Homo sapiens FAM168A (Protein FAM168A)

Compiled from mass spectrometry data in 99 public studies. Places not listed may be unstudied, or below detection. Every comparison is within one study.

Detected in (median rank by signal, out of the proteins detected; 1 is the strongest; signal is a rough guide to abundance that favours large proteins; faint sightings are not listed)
- iPSC-derived dopaminergic neurons | rank 1000 of 8800 (1 study)
- neurons | rank 1500 of 5800 (1 study)
- double-positive cells | rank 1600 of 5800 (1 study)
- medulloblastoma | rank 2100 of 8200 (1 study)
- medulloblastoma tumor | rank 2100 of 8300 (1 study)
- telencephalic organoids | rank 2000 of 5900 (1 study)
- IMR-90 cells | rank 2500 of 7500 (1 study)
- QBI-293 cells | rank 2600 of 7000 (1 study)
- SK-N-BE(2) cells | rank 3100 of 7600 (1 study)
- neural progenitor cells | rank 2900 of 6500 (2 studies, 1600 to 4200)
- Kasumi-1 cells | rank 2600 of 4500 (1 study)
- OCI-AML3 cells | rank 2600 of 4300 (1 study)
- HEK293T cells | rank 3200 of 6400 (6 studies, 2500 to 5900)
- Jurkat cells | rank 3600 of 7500 (3 studies, 2800 to 5000)
- MDA-MB-231 cells | rank 3100 of 5100 (3 studies, 2100 to 4100)
- induced neurons | rank 3900 of 7600 (3 studies, 3000 to 3900)
- MCF-7 cells | rank 4300 of 7700 (2 studies, 3000 to 5600)
- LX-2 cells | rank 4200 of 7300 (2 studies, 3300 to 5200)
- PANC-1 cells | rank 4500 of 8200 (2 studies, 4100 to 5000)
- HEK293 cells | rank 4200 of 7100 (6 studies, 940 to 6200)
- SH-SY5Y cells | rank 4700 of 8400 (7 studies, 3400 to 5900)
- SK-MEL-147 cells | rank 4500 of 8000 (1 study)
- D283 Med cells | rank 5000 of 9600 (1 study)
- Flp-In 293 cells | rank 4500 of 7700 (1 study)
- head and neck squamous cell carcinoma tumor | rank 5000 of 9200 (1 study)
- melanoma cells | rank 4600 of 7400 (1 study)
- monocyte-derived macrophages | rank 4000 of 5800 (1 study)
- T-ALL cells | rank 4600 of 7500 (1 study)
- cardiac organoids | rank 4300 of 6600 (1 study)
- OPM-2 cells | rank 4800 of 8100 (1 study)
- colon organoids | rank 4700 of 7500 (1 study)
- HAP1 cells | rank 5100 of 8500 (2 studies, 4700 to 5500)
- glioblastoma cells | rank 4700 of 7200 (3 studies, 3500 to 5000)
- endothelial colony forming cells | rank 5100 of 8300 (1 study)
- A549 cells | rank 5200 of 8600 (4 studies, 3500 to 5700)
- iPSC-derived neurons | rank 4600 of 6600 (1 study)
- A2780 cells | rank 4900 of 7300 (1 study)
- HEK293 Flp-In cells | rank 5300 of 8400 (1 study)
- Merkel cell carcinoma xenograft tumor (Homo sapiens with Mus musculus) | rank 6000 of 11000 (1 study)
- kidney endothelial cells | rank 5300 of 8500 (1 study)
- lung endothelial cells | rank 5300 of 8500 (1 study)
- cardiac endothelial cells | rank 5300 of 8400 (1 study)
- RKO cells | rank 5000 of 7300 (1 study)
- SW480 cells | rank 5300 of 8200 (2 studies, 5100 to 5500)
- prostate cancer cells | rank 5800 of 9600 (1 study)
- induced pluripotent stem cells | rank 5500 of 8600 (2 studies, 5200 to 5900)
- LP-1 cells | rank 5400 of 8100 (1 study)
- HUVEC | rank 5600 of 8900 (2 studies, 5400 to 5900)
- liver endothelial cells | rank 5600 of 8400 (1 study)
- SW620 cells | rank 5500 of 7900 (1 study)
- NCI-H1975 cells | rank 5500 of 7900 (1 study)
- aortic endothelial cells | rank 5800 of 8600 (1 study)
- blood outgrowth endothelial cells | rank 5700 of 8300 (1 study)
- iPSC-derived cardiomyocytes | rank 6500 of 11000 (1 study)
- brain endothelial cells | rank 5900 of 8500 (1 study)
- colorectal tumor | rank 6900 of 10000 (1 study)
- HCT116 cells | rank 7300 of 11000 (1 study)

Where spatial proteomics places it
- nucleus | NCI-H1975 cells

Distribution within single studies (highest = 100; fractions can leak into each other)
- HCC1187 cells 100, MCF7 cells 69, LCC2 cells 65, BT-549 cells 61, down to HCC1954 cells 33
- T47D cells 100, HCC1143 cells 77, MCF7 cells 68, MDA-MB-157 cells 68, down to BT-20 cells 45
- SUP-B15 cells 100, ALL-SIL cells 91, TALL-104 cells 90, MHH-CALL-4 cells 89, down to CCRF-SB cells 40

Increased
- 10-week cortical organoids differentiated from human induced pluripotent stem cells vs human induced pluripotent stem cells (UCLiOO017-A-1 line); cortical organoids (BrainPhys medium) vs undifferentiated iPSCs: quantified only in BrainPhys organoid (n=3)
- cultured human cells; FBL knockdown vs scrambled control, 48 h: 1.5-fold (n=3)
- human neural stem cells differentiated in culture for 14 days vs human neural stem cells in culture; 14 days of differentiation (PBS) vs undifferentiated: 2-fold (n=3)
- embryoid bodies differentiated from human hi12 iPSCs vs human hi12 induced pluripotent stem cells; embryoid bodies vs iPSCs: 2.3-fold (n=3)
- embryoid bodies differentiated from human HS980 embryonic stem cells vs human HS980 embryonic stem cells; embryoid body differentiation vs undifferentiated stem cells: 1.6-fold (n=3)
- human HEK293 cells; BI03058451 (1 µM, 24 h) vs DMSO: 1.3-fold (n=3)
- CD34-positive hematopoietic stem cells from mobilized peripheral blood of healthy donors, expanded in vitro; 14 days on 2D polystyrene vs day 0: 2.7-fold (n=4)
- human hiPSC-derived Ngn2-induced neurons vs human hiPSCs; Ngn2-induced neurons (18 days) vs hiPSCs: 14-fold (n=2)
- human iPSC-derived cells carrying doxycycline-inducible NGN2, cultured feeder-free; day 7 of neuronal induction vs undifferentiated iPSCs: 4-fold (n=3)
- human iPSC-derived cells carrying doxycycline-inducible NGN2, cultured feeder-free; day 14 of neuronal induction vs undifferentiated iPSCs: 4.5-fold (n=3)
- human Ff-I01 iPSCs differentiated into hepatocyte-like cells in 2D culture; day 4 of differentiation vs day 0 iPSCs: 1.8-fold (n=2)
- human MDA-MB-231 triple-negative breast cancer cells; cisplatin-resistant vs cisplatin-sensitive: 1.5-fold (n=3)
- human pancreatic ductal adenocarcinoma cells; sotorasib (5 days) vs DMSO: 1.6-fold (n=3)
- human SK-N-BE2 neuroblastoma cells expressing Cas9; MPP8 knockout vs non-targeting control: quantified only in MPP8 knockout (n=3)

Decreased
- human A1847 ovarian cancer cells; thalidomide-degrader-resistant vs parental: quantified only in parental (n=4)
- human ASC/TERT1 adipose-derived mesenchymal stem cells carrying an empty vector; osteogenic induction for 14 days vs growth medium (day 0), mock control cells: 1.8-fold (n=3)
- primary B cells isolated from human peripheral blood and cultured; EBV infection (2 days) vs uninfected: 1.4-fold (n=3)
- differentiated epithelial cells of human colon organoids grown in vitro vs stem cells of human colon organoids grown in vitro; differentiated cells vs stem cells: 1.8-fold (n=3)
- human gingival fibroblasts cultured in vitro; HSV-1 infection 36 h vs 0 h: 1.5-fold (n=3)
- human gingival fibroblasts cultured in vitro; HSV-1 infection 48 h vs 0 h: 2.2-fold (n=3)
- human gingival fibroblasts cultured in vitro; HSV-1 infection 72 h vs 0 h: 1.5-fold (n=3)
- human HEK293 wild-type cells; hypoxia (1% O2, 1 week) vs normoxia (21% O2): 1.7-fold (n=3)
- human HEK293T cells; chronic heat stress 39 °C for 1 day vs 37 °C, wild type: 1.6-fold (n=3)
- human HEK293T cells; MG132 vs DMSO in cysteine-free medium: 1.7-fold (n=4)
- human HepG2 hepatoma cells; diclofenac vs DMSO vehicle: 1.8-fold (n=3)
- human HMC3 microglial cells; narciclasine (24 h) vs DMSO: 2.3-fold (n=3)
- human HMC3 microglial cells; Torin2 (24 h) vs DMSO: 2.6-fold (n=3)
- immortalized human KM155C25 skeletal muscle satellite cells; differentiation day 3 (72 h) vs proliferating myoblasts (day -1): 1.3-fold (n=3)
- immortalized human KM155C25 skeletal muscle satellite cells; differentiation day 4 (96 h) vs proliferating myoblasts (day -1): 1.3-fold (n=3)
- human MCF7 breast cancer cells; tamoxifen-resistant (TAMR) vs parental, both serum-starved and unstimulated: 2.4-fold (n=3)
- human MCF7 breast cancer cells; long-term estrogen-deprived (LTED) cells in their own estrogen-free medium vs parental cells in normal medium: 1.7-fold (n=3)
- human MCF7 breast cancer cells; tamoxifen-resistant (TAMR) cells with 4-hydroxytamoxifen vs parental cells in normal medium: 1.7-fold (n=3)
- human MDA-MB-231 triple-negative breast cancer cells; TR-57 (150 nM, 48 h) vs DMSO vehicle: quantified only in DMSO control (n=11)
- human NCI-H1944 lung adenocarcinoma cells; IFN-γ (48 h) vs no IFN-γ, both with PTP4A1 siRNA: 1.4-fold (n=3)
- human epithelial ovarian cancer cells; re-adherent cells vs spheroids: 1.4-fold (n=3)
- human PC-3 prostate cancer cells; β-boswellic acid (50 µM, 48 h) vs untreated: 2-fold (n=3)
- human ReNcell neural stem cells differentiated into neurons; day 18 vs day 0 of neuronal induction, 2D culture: 1.4-fold (n=2)
- human SH-SY5Y neuroblastoma cells; differentiation for 10 days vs undifferentiated, wild type: quantified only in WT undifferentiated (n=3)
- human U251 glioblastoma cells under continuous temozolomide treatment; temozolomide for 10 days vs untreated: 2-fold (n=5)

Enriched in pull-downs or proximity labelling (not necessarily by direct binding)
- anti-CK1α immunoprecipitates from human cultured cells; wild-type (2 h) CK1α pull-down vs CK1α knockout: 2.1-fold (n=4)
- anti-V5 pull-downs from human HAP1 cells; GSE1-V5 pull-down vs untagged control pull-down, both etoposide-treated: 4.1-fold (n=3)
- Af1521 macrodomain pull-downs from human HEK293T cells expressing YFP-PARP14 vs empty control-bead pull-downs from human HEK293T cells expressing YFP-PARP14; Af1521 beads vs empty beads, with wild-type PARP14 expressed: quantified only in WT Af1521 (n=5, technical repeats)
- probe-labelled proteins enriched by NeutrAvidin pull-down from human Jurkat cells; probe 5b (2 µM, 1 h) vs DMSO: 25-fold (n=3)
- StcE E447D mucin pull-downs from human OVCAR-3 ovarian cancer cell lysate vs human OVCAR-3 ovarian cancer cell lysate; StcE E447D pull-down vs unenriched lysate: 21-fold (n=3)

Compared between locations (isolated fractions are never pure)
- Homo sapiens CD4+ T cells; nucleus vs cytosol, resting cells: 2.9-fold lower (n=3)
- Homo sapiens CD4+ T cells; membrane/organelle fraction vs cytosol, resting cells: 3.2-fold lower (n=3)

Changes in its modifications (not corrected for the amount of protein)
- S124 phosphorylation (Q92567): human BT-474 cells; 10% serum (10 min) vs untreated: 1.7-fold higher (n=4)
- S6 phosphorylation (Q92567): human cardiac myocytes (HCM) in culture; 10% serum (10 min) vs untreated: 2-fold higher (n=4)
- Y123 phosphorylation (Q92567): human ML-1 cells; 10% serum (10 min) vs untreated: 2.6-fold higher (n=4)